# PARD6B – Par-6 family cell polarity regulator beta, Sus scrofa

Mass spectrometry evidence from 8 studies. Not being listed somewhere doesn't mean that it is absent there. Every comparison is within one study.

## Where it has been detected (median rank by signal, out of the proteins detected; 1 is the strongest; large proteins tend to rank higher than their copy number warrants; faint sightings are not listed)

* IPEC-J2 cells; #990 of 2000 (1 study)
* IPEC-J2 cells (Sus scrofa with Salmonella enterica); #1100 of 2100 (1 study)
* anterior pituitary cells; #2200 of 6400 (1 study)
* kidney; #1900 of 3300 (1 study)
* lung; #2700 of 6100 (1 study)
* lung; #2500 of 4600 (1 study)
* pancreas; #3900 of 6500 (2 studies, 3800 to 4100)
* pancreatic ductal organoids; #4700 of 8300 (1 study)